ENOPH1 (Enolase-phosphatase E1), Homo sapiens [Q9UHY7] (entries 1 to 280 of 842)

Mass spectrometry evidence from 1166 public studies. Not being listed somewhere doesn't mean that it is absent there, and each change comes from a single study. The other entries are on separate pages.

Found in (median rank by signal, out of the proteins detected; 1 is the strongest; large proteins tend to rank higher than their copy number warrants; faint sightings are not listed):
- Purkinje cells  no. 380 of 3400 (1 study)
- brainstem  no. 440 of 4000 (1 study)
- sensorimotor cortex  no. 440 of 3200 (1 study)
- medulla oblongata  no. 440 of 2900 (1 study)
- low-grade serous ovarian cancer cells  no. 470 of 3400 (1 study)
- middle temporal gyrus  no. 460 of 3200 (1 study)
- H441 cells  no. 760 of 7700 (2 studies, 480 to 1000)
- amygdala  no. 360 of 1700 (1 study)
- dentate gyrus  no. 610 of 4900 (1 study)
- iPSC-derived midbrain progenitor cells  no. 710 of 6700 (1 study)
- Merkel cell carcinoma xenograft tumor (Homo sapiens with Mus musculus)  no. 900 of 11000 (1 study)
- iPSC-derived cardiomyocyte differentiation culture  no. 600 of 4400 (1 study)
- patient-derived glioblastoma cells  no. 610 of 4100 (1 study)
- temporal cortex  no. 670 of 4800 (2 studies, 480 to 860)
- glioblastoma cells  no. 790 of 6400 (5 studies, 450 to 2400)
- dorsolateral prefrontal cortex  no. 540 of 2800 (1 study)
- substantia nigra  no. 600 of 3200 (4 studies, 360 to 790)
- BLM cells  no. 960 of 7700 (1 study)
- TT cells  no. 990 of 8100 (1 study)
- articular chondrocytes  no. 940 of 7200 (1 study)
- dermal interstitial fluid  no. 400 of 1300 (1 study)
- cerebellar cortex  no. 440 of 1500 (1 study)
- high-grade glioma  no. 670 of 3500 (2 studies, 590 to 760)
- retina  no. 740 of 4100 (2 studies, 520 to 960)
- right ventricle myocardium  no. 610 of 2600 (1 study)
- left ventricle myocardium  no. 610 of 2700 (1 study)
- semen  no. 500 of 1800 (1 study)
- seminal plasma  no. 340 of 780 (1 study)
- hippocampal graft (Homo sapiens with Mus musculus)  no. 1100 of 7600 (1 study)
- stem cell-derived islets  no. 830 of 4700 (1 study)
- olfactory bulb  no. 680 of 3000 (2 studies, 580 to 790)
- KCNR cells  no. 1200 of 8700 (1 study)
- MFM223 and MDA-MB-231 cells  no. 1000 of 6900 (1 study)
- HMy2.C1R cells  no. 1100 of 7700 (1 study)
- LGG275 astrocytoma cells  no. 910 of 5300 (1 study)
- COR-L24 cells  no. 1200 of 8500 (1 study)
- MAST109 cells  no. 1200 of 8700 (1 study)
- lymphoma cell lines  no. 1200 of 9100 (1 study)
- cerebral cortex  no. 960 of 5500 (5 studies, 730 to 1600)
- WaGa cells (Homo sapiens with Merkel cell polyomavirus)  no. 840 of 4200 (1 study)
- BeWo b30 cells  no. 830 of 4000 (1 study)
- SK-MEL-147 cells  no. 1200 of 8000 (1 study)
- MelJuSo cells  no. 1100 of 6700 (1 study)
- iPSC-derived midbrain dopaminergic neurons  no. 1100 of 6800 (2 studies, 590 to 1600)
- retinal pigment epithelium  no. 1100 of 7100 (1 study)
- temporal lobe  no. 820 of 3800 (1 study)
- cortical organoids  no. 940 of 4800 (5 studies, 510 to 2500)
- SU-DIPGXIII cells  no. 690 of 2600 (1 study)
- neurons  no. 1000 of 5800 (1 study)
- BE(2)-C cells  no. 1000 of 5400 (2 studies, 770 to 1200)
- adrenal medulla  no. 670 of 2400 (1 study)
- HCC1937 cells  no. 880 of 4100 (1 study)
- lens  no. 410 of 880 (2 studies, 260 to 550)
- premotor cortex  no. 840 of 3700 (1 study)
- occipital cortex  no. 850 of 3800 (1 study)
- white matter  no. 710 of 2600 (5 studies, 360 to 770)
- double-positive cells  no. 1100 of 5800 (1 study)
- prostate tumor orthograft (Homo sapiens with Mus musculus)  no. 760 of 3000 (1 study)
- NT2 cells  no. 1100 of 6100 (2 studies, 640 to 1600)
- SEM cells  no. 1300 of 8100 (1 study)
- epidermis of skin equivalent  no. 870 of 3700 (1 study)
- QH cells  no. 860 of 3500 (1 study)
- frontal cortex  no. 860 of 3500 (6 studies, 540 to 1200)
- LNCaP cells  no. 1100 of 6100 (6 studies, 860 to 1500)
- H1299 cells  no. 1200 of 7300 (3 studies, 1100 to 1500)
- mammary epithelial and breast cancer cell lines  no. 960 of 4300 (1 study)
- iPSC-derived microglia  no. 1000 of 4800 (4 studies, 620 to 2000)
- PeTa cells  no. 900 of 3700 (1 study)
- microglia  no. 1300 of 7200 (1 study)
- memory T cells  no. 1100 of 5500 (1 study)
- parietal cortex  no. 910 of 3700 (1 study)
- peripheral blood AML blasts  no. 1100 of 5500 (1 study)
- OPM-2 cells  no. 1400 of 8100 (1 study)
- differentiated neural progenitor cells  no. 1200 of 5900 (1 study)
- meninges  no. 760 of 2400 (1 study)
- bronchoalveolar lavage fluid  no. 680 of 1900 (2 studies, 600 to 750)
- anterior lens capsule  no. 1100 of 5500 (1 study)
- tear fluid  no. 810 of 2700 (6 studies, 500 to 1200)
- KM12C cells  no. 1300 of 6800 (1 study)
- CA1 region of hippocampus  no. 1200 of 5300 (1 study)
- circulating osteoprogenitor cells  no. 840 of 2900 (1 study)
- pluripotent stem cells  no. 1200 of 5600 (1 study)
- exocrine pancreas  no. 1200 of 5800 (2 studies, 850 to 1600)
- SW620 cells  no. 1300 of 6500 (5 studies, 1300 to 2400)
- BT-20 cells  no. 1000 of 4000 (1 study)
- A375R cells  no. 1200 of 5600 (1 study)
- NCI-H660 cells  no. 1600 of 9500 (1 study)
- mobilized peripheral blood CD34+ cells  no. 1500 of 8300 (1 study)
- glioblastoma tumor  no. 920 of 3100 (1 study)
- Flp-In 293 cells  no. 1400 of 7700 (1 study)
- cultured adipocytes  no. 1300 of 6000 (1 study)
- KM12SM cells  no. 1400 of 6700 (1 study)
- LUHMES cells  no. 1100 of 4700 (2 studies, 1100 to 1200)
- AMO-1 cells  no. 1200 of 5300 (1 study)
- HAP1 cells  no. 1400 of 7000 (12 studies, middle half 1300 to 3200)
- cerebellum  no. 1000 of 3700 (5 studies, 540 to 1700)
- RCC4 cells  no. 1300 of 6300 (1 study)
- iPSC-derived cortical neurons  no. 1300 of 5500 (2 studies, 1100 to 1400)
- placenta barrier model  no. 1400 of 7000 (1 study)
- brain  no. 1200 of 4700 (5 studies, 180 to 1600)
- skin organoid epidermis  no. 1400 of 7100 (1 study)
- dental pulp stem cells  no. 1100 of 4400 (1 study)
- SaOS-2 cells  no. 1300 of 5400 (2 studies, 1100 to 1500)
- neural progenitor cells  no. 1300 of 5700 (5 studies, 860 to 2300)
- pancreatic cancer cells  no. 1400 of 6300 (3 studies, 800 to 2300)
- naive T cells  no. 1300 of 5400 (1 study)
- induced neurons  no. 1300 of 5900 (5 studies, 1300 to 4000)
- WM239A cells  no. 1500 of 7200 (1 study)
- OMM2.5 cells  no. 1000 of 3400 (1 study)
- induced pluripotent stem cells  no. 1500 of 7300 (18 studies, middle half 1300 to 1600)
- iPSC-derived neurons  no. 1500 of 6800 (6 studies, 570 to 3900)
- glioma stem cells  no. 1500 of 7000 (3 studies, 1400 to 1700)
- medulloblastoma  no. 1600 of 7700 (2 studies, 1200 to 1900)
- MM.1S cells  no. 1300 of 5600 (8 studies, middle half 880 to 2200)
- IMR-90 cells  no. 1500 of 7500 (1 study)
- reticulocytes  no. 610 of 1200 (1 study)
- cholangiocytes  no. 1500 of 7500 (1 study)
- epithelial cells  no. 960 of 2900 (1 study)
- organotypic epidermis  no. 1500 of 6700 (1 study)
- infrarenal aorta  no. 870 of 2300 (1 study)
- ACH-3P cells  no. 920 of 2600 (1 study)
- MKL-1 cells (Homo sapiens with Merkel cell polyomavirus)  no. 1100 of 3900 (1 study)
- T47D cells  no. 1200 of 4300 (8 studies, middle half 990 to 2200)
- entorhinal cortex  no. 1300 of 4800 (1 study)
- Ishikawa cells  no. 1300 of 5400 (2 studies, 390 to 2300)
- myocardium  no. 1400 of 6000 (1 study)
- leukemic stem/progenitor cells  no. 1600 of 7800 (1 study)
- umbilical vein endothelial cells  no. 1400 of 5600 (4 studies, 1200 to 1700)
- RPE1 cells  no. 1200 of 4600 (3 studies, 1000 to 2100)
- stem cell-derived cardiomyocyte aggregates  no. 1200 of 4000 (1 study)
- glioblastoma stem cells  no. 1100 of 3400 (1 study)
- prostate cancer organoids  no. 1600 of 7100 (1 study)
- HEK293A cells  no. 1200 of 4400 (1 study)
- Jurkat cells  no. 1500 of 6200 (17 studies, middle half 870 to 1700)
- cortical neurons  no. 880 of 2200 (1 study)
- hippocampus  no. 1200 of 4100 (4 studies, 650 to 2200)
- HUVEC-CS cells  no. 1500 of 5900 (1 study)
- cerebral organoids  no. 1400 of 5700 (8 studies, middle half 1000 to 2100)
- intestinal epithelial cell monolayers  no. 1400 of 5500 (1 study)
- PL-21 cells  no. 1400 of 5700 (1 study)
- prefrontal cortex  no. 770 of 1600 (3 studies, 360 to 1100)
- SiHa cells (Homo sapiens with Human papillomavirus type 16)  no. 1200 of 3900 (1 study)
- NT2-D1 cells  no. 1300 of 4800 (1 study)
- HGEK-16 gingival keratinocytes (Homo sapiens with Aggregatibacter actinomycetemcomitans)  no. 1100 of 3300 (1 study)
- NCI-H1975 cells  no. 1400 of 5500 (2 studies, 1200 to 1700)
- Ramos cells  no. 1300 of 4500 (5 studies, 790 to 2200)
- SH-SY5Y cells  no. 1600 of 7100 (15 studies, middle half 1500 to 2200)
- pancreatic tumor  no. 1700 of 8200 (2 studies, 1600 to 1900)
- HGEK-16 gingival keratinocytes (Homo sapiens with Aggregatibacter aphrophilus)  no. 1100 of 3300 (1 study)
- EBC-1 cells  no. 1400 of 5000 (2 studies, 1100 to 1600)
- SK-N-BE(2)-C cells  no. 1300 of 4700 (1 study)
- red blood cells  no. 580 of 880 (2 studies, 540 to 610)
- LP-1 cells  no. 1800 of 8100 (1 study)
- aortic smooth muscle cells  no. 1400 of 5300 (1 study)
- 786-O cells  no. 590 of 920 (2 studies, 100 to 1100)
- trophectoderm-like cells  no. 1800 of 8600 (1 study)
- ME-1 cells  no. 1500 of 5800 (1 study)
- HEK293 Flp-In cells  no. 1800 of 8400 (1 study)
- NLF cells  no. 1200 of 3600 (1 study)
- HCCLM3 cells  no. 1500 of 5800 (1 study)
- liver metastasis  no. 1700 of 7000 (1 study)
- Mast97 cells  no. 1900 of 8700 (1 study)
- Huh7 xenograft tumor (Homo sapiens with Mus musculus)  no. 1300 of 4400 (1 study)
- thyroid  no. 880 of 1900 (2 studies, 570 to 1200)
- endothelial colony forming cells  no. 1800 of 8300 (1 study)
- colon cancer cells  no. 1600 of 6100 (1 study)
- DLD-1 cells  no. 1400 of 4600 (7 studies, 520 to 2300)
- 2-cell embryo  no. 1600 of 6100 (1 study)
- CD4+ T cells  no. 1800 of 7700 (3 studies, 1100 to 4000)
- SK-MEL-239 cells  no. 1400 of 4700 (1 study)
- HGEK-16 gingival keratinocytes (Homo sapiens with Aggregatibacter aphrophilus with Aggregatibacter actinomycetemcomitans)  no. 1200 of 3300 (1 study)
- Huh-7 Lunet cells  no. 1100 of 2700 (1 study)
- SKM-1 cells  no. 1600 of 6000 (1 study)
- Calu-3 cells (Homo sapiens with Severe acute respiratory syndrome coronavirus 2)  no. 1800 of 7400 (4 studies, 1000 to 3100)
- MM6 cells  no. 1600 of 5900 (1 study)
- AGS cells  no. 1500 of 5300 (3 studies, 1000 to 1600)
- SW1990 cells  no. 1700 of 7000 (1 study)
- lymph node  no. 930 of 2000 (1 study)
- jejunal enteroids  no. 1700 of 6700 (1 study)
- BEAS-2B cells  no. 1500 of 5200 (2 studies)
- medulloblastoma tumor  no. 1900 of 8300 (1 study)
- SUIT-2.028 cells  no. 880 of 1700 (1 study)
- 22Rv1 cells  no. 1600 of 6000 (5 studies, 1200 to 1800)
- MDA-MB-415 cells  no. 1300 of 4000 (1 study)
- HEK293T cells  no. 1600 of 5600 (40 studies, middle half 1200 to 2700)
- olfactory mucosa  no. 1200 of 3300 (1 study)
- SET-2 cells  no. 1600 of 5900 (1 study)
- ChiPS4 cells  no. 1300 of 3900 (1 study)
- macrophages  no. 1300 of 3900 (1 study)
- neural stem cells  no. 1900 of 8400 (2 studies, 1900 to 2000)
- H9 embryonic stem cells  no. 1400 of 4600 (1 study)
- lymph node perfusate  no. 810 of 1500 (1 study)
- AsPC-1 cells  no. 1600 of 5300 (2 studies, 1500 to 1600)
- NB1 cells  no. 1900 of 8300 (2 studies, 1900 to 2000)
- midbrain organoids  no. 1400 of 4400 (2 studies, 1300 to 1500)
- IMR-32 cells  no. 1200 of 3200 (1 study)
- EOL-1 cells  no. 1600 of 5900 (1 study)
- iPSC-derived dopaminergic neurons  no. 2000 of 8800 (1 study)
- urinary bladder  no. 1500 of 4600 (1 study)
- SU.86.86 cells  no. 1900 of 7900 (1 study)
- OV81.2 cells  no. 1800 of 7200 (1 study)
- subcutaneous adipose tissue  no. 1500 of 4800 (2 studies, 880 to 2100)
- VCaP cells  no. 1700 of 6300 (2 studies, 1500 to 1900)
- bronchial epithelial cells (Homo sapiens with Severe acute respiratory syndrome-related coronavirus)  no. 1600 of 5400 (1 study)
- osteosarcoma cells  no. 1800 of 7100 (1 study)
- MCF-7 cells  no. 1500 of 4700 (27 studies, middle half 1000 to 2000)
- A549-ACE2 cells  no. 1600 of 5700 (3 studies, 1100 to 2500)
- CD8+ T cells  no. 1100 of 2600 (3 studies, 1100 to 1400)
- HEL cells  no. 1600 of 5500 (1 study)
- A2780 cells  no. 1900 of 7300 (3 studies, 1100 to 2100)
- HPAC cells  no. 1400 of 4300 (2 studies, 1400 to 1500)
- mature monocyte-derived dendritic cells  no. 1400 of 3800 (1 study)
- iPS cells  no. 1400 of 3800 (4 studies, 1200 to 1400)
- HEL92.1.7 cells  no. 1700 of 5800 (1 study)
- paraganglioma  no. 1300 of 3500 (1 study)
- iPSC-derived cardiomyocytes  no. 1800 of 6400 (4 studies, 600 to 3100)
- iris  no. 1200 of 2800 (1 study)
- A549-ACE2 cells (Homo sapiens with Severe acute respiratory syndrome coronavirus 2)  no. 1700 of 5700 (3 studies, 1100 to 2100)
- differentiated neurons  no. 1300 of 3200 (1 study)
- monocyte-derived mature dendritic cells  no. 1400 of 3900 (1 study)
- A549-ACE2 cells (Homo sapiens with Severe acute respiratory syndrome-related coronavirus)  no. 1700 of 5700 (1 study)
- OE19 cells  no. 1300 of 3200 (1 study)
- Panc-1 cells  no. 1800 of 6200 (6 studies, 1200 to 2400)
- AC16 cells  no. 1800 of 6500 (2 studies, 1400 to 2300)
- OECM-1 cells  no. 1800 of 6700 (1 study)
- patient-derived tumoroids  no. 1900 of 6600 (1 study)
- HepG2 cells  no. 1800 of 6200 (19 studies, middle half 1400 to 2500)
- HEK293 cells  no. 1800 of 6500 (40 studies, middle half 1400 to 2700)
- A431 cells  no. 2000 of 7900 (3 studies, 1500 to 5200)
- MD55A3 cells  no. 2000 of 7700 (1 study)
- RERF-LC-KJ cells  no. 1300 of 3300 (1 study)
- type 2 skeletal muscle fibers  no. 1000 of 1900 (1 study)
- SQ20B cells  no. 1300 of 3200 (1 study)
- ovary  no. 1400 of 3600 (2 studies, 1300 to 1400)
- pancreatic cancer cell lines  no. 1400 of 3500 (1 study)
- neutrophils  no. 1300 of 3200 (3 studies, 850 to 2000)
- dermal fibroblasts  no. 1800 of 5700 (8 studies, middle half 1600 to 1900)
- AML blasts  no. 1800 of 5800 (2 studies, 1100 to 2400)
- iPSC-derived myoblasts  no. 1800 of 5700 (1 study)
- pancreas  no. 1800 of 6200 (3 studies, 1700 to 2300)
- skeletal muscle  no. 1100 of 2400 (13 studies, middle half 850 to 1400)
- thyroid gland  no. 1500 of 4100 (2 studies, 870 to 2100)
- monocyte-derived macrophages  no. 1600 of 5000 (8 studies, middle half 1300 to 1900)
- monocyte-derived mature dendritic cells (Homo sapiens with Human alphaherpesvirus 1)  no. 1500 of 3900 (1 study)
- HUVEC  no. 2000 of 7500 (4 studies, 1300 to 2900)
- adrenal gland  no. 1900 of 6300 (3 studies, 1500 to 3700)
- bone marrow reticulocytes  no. 980 of 1700 (1 study)
- pancreatic β-like cell spheroids  no. 1100 of 2400 (1 study)
- ovarian tumor  no. 2000 of 7300 (3 studies, 1900 to 3500)
- SeAx cells  no. 1400 of 3500 (1 study)
- MOLM-13 cells  no. 1800 of 5800 (3 studies, 1500 to 2100)
- pancreatic duct-like organoids  no. 1700 of 5200 (2 studies, 1500 to 1800)
- left ventricle  no. 1700 of 5000 (5 studies, 1500 to 1900)
- A375 cells  no. 1900 of 6100 (11 studies, middle half 1500 to 2400)
- myotubes  no. 1600 of 4800 (1 study)
- endometrium  no. 1500 of 4000 (1 study)
- colon mucosa  no. 1400 of 3300 (3 studies, 1300 to 1900)
- H4 neuroglioma cells  no. 1400 of 3500 (1 study)
- colorectal tumor  no. 1700 of 5100 (4 studies, 1400 to 2300)
- thymus  no. 1300 of 3100 (1 study)
- Caco-2 cells  no. 1700 of 4900 (6 studies, 430 to 2900)
- UM-UC-3 cells  no. 1700 of 5200 (1 study)
- HepAD38 cells  no. 1600 of 4400 (1 study)
- A549 cells (Homo sapiens with Influenza A virus)  no. 2000 of 7100 (4 studies, 1500 to 4800)
- hTERT RPE-1 cells  no. 2100 of 7800 (2 studies, 1200 to 3000)
- skeletal muscle fibers  no. 1200 of 2400 (3 studies, 870 to 1300)
- bronchial epithelial cells (Homo sapiens with Severe acute respiratory syndrome coronavirus 2)  no. 1800 of 5400 (1 study)
- colorectal cancer organoids  no. 1900 of 6200 (3 studies, 1000 to 2400)
- gingival crevicular fluid (Homo sapiens with microbial community)  no. 1200 of 2500 (1 study)
- hESC-derived organoids  no. 2100 of 7200 (1 study)
- prostate  no. 1200 of 2500 (3 studies, 1100 to 3200)
- KG-1a cells  no. 1900 of 6000 (1 study)
- HD-MB03 cells  no. 1600 of 4300 (2 studies, 700 to 2500)
- iPSC-derived endothelial cells  no. 2000 of 6700 (1 study)
- NBL-S cells  no. 1500 of 3900 (1 study)
- BT-474 cells  no. 1900 of 5800 (4 studies, 1200 to 3200)
- B cells  no. 1300 of 2900 (3 studies, 1300 to 4000)
- jejunal mucosa  no. 2000 of 6400 (1 study)
- iPSC-derived macrophages  no. 1700 of 4500 (4 studies, 1200 to 1900)
- giant cell tumor of bone cells  no. 2100 of 7000 (1 study)